== Homo sapiens AARS2 – Alanine--tRNA ligase, mitochondrial (entries 1 to 218 of 654) ==

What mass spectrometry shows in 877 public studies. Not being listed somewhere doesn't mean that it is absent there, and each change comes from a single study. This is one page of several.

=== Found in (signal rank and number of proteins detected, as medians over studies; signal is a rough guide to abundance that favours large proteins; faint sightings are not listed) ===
Flp-In T-REx 293 cells [#630 of 8300 (1 study)]
thoracic aorta [#690 of 6800 (1 study)]
UPMM3 cells [#540 of 3200 (1 study)]
92-1 cells [#530 of 2900 (1 study)]
UPMD2 cells [#570 of 3200 (1 study)]
OMM2.3 cells [#600 of 3300 (1 study)]
UPMM2 cells [#580 of 3000 (1 study)]
naive pluripotent stem cells [#730 of 4300 (1 study)]
T-REx-293 cells [#970 of 7100 (2 studies, 350 to 1600)]
proximal tubular epithelial cells [#940 of 6400 (1 study)]
D283 Med cells [#1200 of 9600 (1 study)]
NALM-6 cells [#1100 of 8100 (1 study)]
skin-derived mast cells [#790 of 4100 (1 study)]
JJN-3 cells [#1200 of 8400 (1 study)]
THP-1 macrophages (Homo sapiens with Vaccinia virus) [#1100 of 7200 (1 study)]
skin tumor [#1100 of 6500 (1 study)]
K029A cells [#1100 of 6600 (1 study)]
VCaP cells [#1100 of 6300 (2 studies, 720 to 1400)]
MD55A3 cells [#1200 of 7700 (1 study)]
LS180 cells [#1400 of 11000 (1 study)]
Huh7 cells (Homo sapiens with SARS coronavirus) [#1100 of 6500 (1 study)]
MEL202 R625G-DEG cells [#1200 of 7900 (1 study)]
NB1 cells [#1400 of 8300 (2 studies, 930 to 1800)]
kidney tubules [#1100 of 5000 (1 study)]
Calu-3 cells (Homo sapiens with Severe acute respiratory syndrome coronavirus 2) [#1300 of 7400 (3 studies, 980 to 2200)]
NCI-H929 cells [#1400 of 8500 (1 study)]
BT40 cells [#1100 of 4600 (1 study)]
A375R cells [#1200 of 5600 (1 study)]
GSC456 glioblastoma stem cells [#1300 of 7000 (1 study)]
MDA-MB-435 cells [#720 of 2000 (1 study)]
iPSC-derived neural cells [#1500 of 8300 (1 study)]
HL-60 cells [#1200 of 5500 (4 studies, 970 to 2200)]
SaOS-2 cells [#1200 of 5400 (2 studies, 730 to 1700)]
KYSE-270 cells [#1500 of 8300 (1 study)]
intrahepatic cholangiocarcinoma cell lines [#850 of 2700 (1 study)]
H4 cells [#1200 of 5100 (1 study)]
LNCaP AI cells [#1400 of 6700 (1 study)]
neuroblastoma cells [#680 of 1600 (1 study)]
N/TERT-1 keratinocytes [#1400 of 6900 (1 study)]
HBLAK cells [#850 of 2400 (1 study)]
intestine [#890 of 2600 (1 study)]
293T cells (Homo sapiens with Severe acute respiratory syndrome coronavirus 2) [#1500 of 7600 (1 study)]
THP-1 cells (Homo sapiens with Semliki Forest virus) [#1200 of 4900 (1 study)]
OE19 cells [#1000 of 3200 (1 study)]
prostate cancer organoids [#1500 of 7100 (1 study)]
liver spheroids [#1400 of 5900 (1 study)]
HEK293T cells (Homo sapiens with Severe acute respiratory syndrome coronavirus 2) [#1400 of 5200 (1 study)]
KBM-7 cells [#1600 of 7500 (1 study)]
kidney tubulointerstitium [#1500 of 6800 (1 study)]
Huh7 cells (Homo sapiens with Severe acute respiratory syndrome coronavirus 2) [#1600 of 7600 (1 study)]
Calu-3 cells [#1600 of 7400 (2 studies, 1100 to 2200)]
Hs 578T cells [#1400 of 5800 (1 study)]
HT-1080 cells [#1800 of 8500 (2 studies, 1600 to 1900)]
SK-MEL-28 cells [#1600 of 7000 (2 studies)]
jejunal enteroids [#1600 of 6700 (1 study)]
jejunal enterocytes [#1500 of 6200 (1 study)]
prostate tumor orthograft (Homo sapiens with Mus musculus) [#1100 of 3000 (1 study)]
intestinal epithelial cell monolayers [#1500 of 5500 (1 study)]
Huh7 cells (Homo sapiens with MERS coronavirus) [#1700 of 6900 (1 study)]
1BR3-hTERT cells [#1700 of 7400 (1 study)]
jejunal mucosa [#1600 of 6400 (1 study)]
lymphoma cell lines [#1900 of 9100 (1 study)]
medulloblastoma tumor [#1900 of 8300 (1 study)]
prefrontal cortex [#1900 of 8500 (1 study)]
medulloblastoma [#1800 of 7700 (2 studies)]
mammary xenograft tumor (Homo sapiens with Mus musculus) [#1900 of 8100 (1 study)]
intestinal organoid monolayers (Homo sapiens with microbial community) [#1700 of 6300 (1 study)]
tumor [#1700 of 6200 (1 study)]
myospheres [#1000 of 2500 (1 study)]
Ishikawa cells [#1600 of 5400 (2 studies, 1100 to 2000)]
1411H cells [#980 of 2100 (1 study)]
enteroids [#1700 of 6300 (1 study)]
THP-1 cells [#1500 of 4400 (19 studies, middle half 1000 to 1800)]
KCNR cells [#2000 of 8700 (1 study)]
OCI cells [#1200 of 2900 (1 study)]
valve interstitial cells [#1900 of 7600 (1 study)]
temporal artery [#1400 of 4200 (1 study)]
B cells [#1500 of 4900 (2 studies)]
EOL-1 cells [#1700 of 5900 (1 study)]
PNT1A cells [#1600 of 5300 (1 study)]
acute myeloid leukemia cells [#1500 of 4300 (1 study)]
kidney cortex [#1800 of 6200 (1 study)]
HEK293T cells [#1600 of 5300 (44 studies, middle half 1300 to 2000)]
RERF-LC-KJ cells [#1300 of 3300 (1 study)]
MOLT-4 cells [#1700 of 5600 (2 studies, 830 to 2600)]
pancreatic neuroendocrine neoplasm [#1900 of 7000 (1 study)]
RKO cells [#1700 of 5900 (7 studies, 930 to 2200)]
Mast97 cells [#2100 of 8700 (1 study)]
TT cells [#2000 of 8100 (1 study)]
RD cells [#2000 of 7700 (2 studies, 1700 to 2300)]
A-498 cells [#2000 of 7400 (1 study)]
PLB-985 cells [#1800 of 5900 (1 study)]
U1 cells (Homo sapiens with Human immunodeficiency virus 1) [#1800 of 6400 (1 study)]
293T cells [#1700 of 5400 (2 studies, 1500 to 1800)]
OVCAR-8 cells [#1800 of 6300 (2 studies, 180 to 3500)]
lung [#2200 of 8800 (3 studies, 78 to 4500)]
lung adenocarcinoma cells [#1900 of 7100 (2 studies, 1000 to 2900)]
HMC3 cells [#2100 of 8100 (2 studies, 1800 to 2400)]
Kasumi-1 cells [#1500 of 4500 (3 studies, 980 to 2000)]
occipital artery [#1500 of 4200 (1 study)]
H441 cells [#2000 of 7600 (3 studies, 740 to 2800)]
K562 cells [#1800 of 6100 (21 studies, middle half 1500 to 2100)]
heart left ventricle [#1900 of 6800 (2 studies, 1600 to 2200)]
WM239A cells [#2000 of 7200 (1 study)]
pericytes [#1900 of 6500 (1 study)]
OECM-1 cells [#1900 of 6700 (1 study)]
DKFZ-BT40 cells [#1800 of 5600 (1 study)]
HEK293 cells [#1800 of 6000 (46 studies, middle half 1300 to 2100)]
MM6 cells [#1800 of 5900 (1 study)]
cultured cancer cells [#2100 of 8300 (1 study)]
451Lu cells [#1500 of 4000 (1 study)]
ERα-CALUX cells [#1600 of 4700 (1 study)]
MDA-MB-468 cells [#1900 of 6200 (4 studies, 1600 to 2000)]
ML-2 cells [#1800 of 5800 (1 study)]
KG-1 cells [#1800 of 6000 (1 study)]
UT-7 cells [#1800 of 5900 (1 study)]
RMG-1 cells [#1200 of 2500 (1 study)]
ME-1 cells [#1800 of 5800 (1 study)]
H460 cells [#1900 of 6500 (1 study)]
retinal pigment epithelium [#2000 of 7100 (1 study)]
THP-1 macrophages [#1700 of 4800 (8 studies, middle half 1300 to 2200)]
BT-20 cells [#1900 of 6000 (2 studies, 1400 to 2400)]
LPS141 cells [#2000 of 6600 (1 study)]
OCI-Ly1 cells [#2200 of 7900 (1 study)]
MFM223 and MDA-MB-231 cells [#2000 of 6900 (1 study)]
OMM2.5 cells [#1400 of 3400 (1 study)]
induced hepatocytes [#1900 of 5900 (1 study)]
SW1463 cells [#2300 of 8600 (1 study)]
U937 cells [#1900 of 5800 (5 studies, 1000 to 2500)]
glioblastoma stem cells [#1200 of 2500 (1 study)]
OCI-AML2 cells [#1800 of 5200 (2 studies)]
peripheral blood leukemia cells [#1900 of 5600 (3 studies, 1600 to 1900)]
CHP-212 cells [#1100 of 1900 (1 study)]
neural stem cells [#2300 of 8400 (2 studies, 1800 to 2800)]
iPSC-derived neuronal cells [#2200 of 7600 (1 study)]
DKFZ-BT66 cells [#1900 of 5700 (1 study)]
HSMM-C3 cells [#1600 of 4100 (1 study)]
HT-29 cells [#2200 of 7500 (5 studies, 1600 to 4000)]
HMy2.C1R cells [#2200 of 7700 (1 study)]
skeletal muscle [#1800 of 5100 (1 study)]
luminal progenitor cells [#1900 of 5800 (1 study)]
AML blasts [#1900 of 5800 (2 studies, 1700 to 2200)]
U2OS cells [#2100 of 6500 (14 studies, middle half 1600 to 3100)]
pericytes (Homo sapiens with Severe acute respiratory syndrome coronavirus 2) [#2100 of 6500 (1 study)]
HEL92.1.7 cells [#2000 of 5800 (1 study)]
breast tumor [#1800 of 4700 (4 studies, 1600 to 2900)]
blastocyst [#1900 of 5800 (1 study)]
DAOY cells [#2000 of 5900 (2 studies, 1900 to 2100)]
embryoid bodies [#2200 of 7200 (1 study)]
A549 cells (Homo sapiens with Human adenovirus C serotype 5) [#1900 of 5600 (1 study)]
interventricular septum [#1900 of 5400 (1 study)]
HEK293A cells [#1700 of 4400 (1 study)]
RC-K8 cells [#2300 of 7800 (1 study)]
pericytes (Homo sapiens with Human immunodeficiency virus 1 with Severe acute respiratory syndrome coronavirus 2) [#2100 of 6500 (1 study)]
MOLM-13 cells [#1800 of 4800 (4 studies, 1500 to 2100)]
CD34+ hematopoietic stem/progenitor cells [#2200 of 7000 (1 study)]
U-87 MG cells [#2200 of 7400 (3 studies, 1700 to 2800)]
KM12SM cells [#2100 of 6700 (1 study)]
KURAMOCHI cells [#1900 of 5100 (1 study)]
kidney tubular epithelial cells [#2500 of 9200 (1 study)]
RH36 cells [#1700 of 4300 (1 study)]
Huh7 cells [#2300 of 7400 (9 studies, middle half 1900 to 3100)]
SK-MEL-2 cells [#2200 of 6600 (1 study)]
cardiac organoids [#1900 of 5200 (2 studies, 1900 to 2000)]
KG-1a cells [#2100 of 6000 (1 study)]
A549-ACE2 cells [#2000 of 5700 (2 studies, 1700 to 2400)]
bladder cancer cell lines [#1900 of 4900 (1 study)]
placenta barrier model [#2200 of 7000 (1 study)]
Hep3B2.1-7 cells [#2200 of 6600 (1 study)]
glioblastoma primary cells [#1500 of 3200 (1 study)]
SU.86.86 cells [#2400 of 7900 (1 study)]
MV4-11 cells [#2200 of 6700 (5 studies, 2100 to 3300)]
A549-ACE2 cells (Homo sapiens with Severe acute respiratory syndrome coronavirus 2) [#2000 of 5700 (2 studies, 1700 to 2400)]
COR-L24 cells [#2500 of 8500 (1 study)]
RT-112 cells [#1400 of 2600 (1 study)]
HEK293 Flp-In cells [#2500 of 8400 (1 study)]
SW480 cells [#2300 of 6900 (7 studies, 1600 to 3600)]
MEG-01 cells [#2400 of 7300 (2 studies, 2100 to 2600)]
SH-SY5Y cells [#2400 of 7500 (12 studies, middle half 2000 to 2800)]
skin fibroblasts [#2100 of 5700 (3 studies, 1900 to 4500)]
fibroblasts (Homo sapiens with Murine respirovirus) [#2400 of 7300 (1 study)]
MAST109 cells [#2600 of 8700 (1 study)]
T-ALL cells [#2400 of 7500 (1 study)]
SD-1 cells [#2100 of 5700 (1 study)]
skeletal muscle myotubes [#1600 of 3300 (1 study)]
osteosarcoma cells [#2400 of 7100 (1 study)]
A431 cells [#2200 of 6200 (4 studies, 1400 to 2700)]
Jurkat cells [#2300 of 6500 (13 studies, middle half 2100 to 2500)]
BE(2)-C cells [#2100 of 5400 (2 studies, 1800 to 2400)]
iPS cells [#1900 of 4300 (3 studies, 1800 to 3100)]
THP-1 cells (Homo sapiens with Mycobacterium marinum) [#1600 of 3100 (1 study)]
glioblastoma cells [#2300 of 6800 (4 studies, 1600 to 3900)]
pancreatic duct-like organoids [#2000 of 5000 (2 studies)]
1321N1 cells [#3000 of 11000 (1 study)]
AML cells [#2200 of 5800 (4 studies, 1500 to 2300)]
HepG2 cells [#2200 of 6200 (19 studies, middle half 1700 to 2400)]
SKOV3-IP1 cells [#2300 of 6300 (1 study)]
fibroblasts (Homo sapiens with Human betaherpesvirus 5) [#2400 of 6900 (1 study)]
U251 cells [#2300 of 6600 (2 studies, 1900 to 2800)]
ovarian carcinoma [#1900 of 4400 (1 study)]
iPSC-derived cardioids [#1900 of 4600 (1 study)]
SF188 cells [#1500 of 2800 (1 study)]
peripheral blood AML blasts [#2100 of 5500 (1 study)]
pancreas [#2300 of 6300 (2 studies, 2000 to 2600)]
Huh7 xenograft tumor (Homo sapiens with Mus musculus) [#1900 of 4400 (1 study)]
MM.1S cells [#2300 of 6400 (6 studies, 1200 to 2700)]
iPSC-derived astrocytes (Homo sapiens with JC polyomavirus) [#2500 of 7600 (1 study)]
SIG-M5 cells [#2200 of 5800 (1 study)]
KM12C cells [#2400 of 6800 (1 study)]
Mono-Mac-6 cells [#2300 of 6000 (1 study)]
MCF10A cells [#2300 of 6300 (7 studies, 1500 to 3100)]
hepatocytes [#2000 of 4500 (5 studies, 1500 to 2700)]
DU145 cells [#2300 of 6200 (2 studies, 2200 to 2400)]
adrenal gland [#2400 of 6900 (2 studies, 2000 to 2900)]
KMS-34 cells [#2000 of 4700 (1 study)]
gastric cancer cell lines [#2500 of 7500 (1 study)]
JeKo-1 cells [#2200 of 5500 (1 study)]
iPSC-derived macrophages [#2100 of 5300 (3 studies, 1900 to 2500)]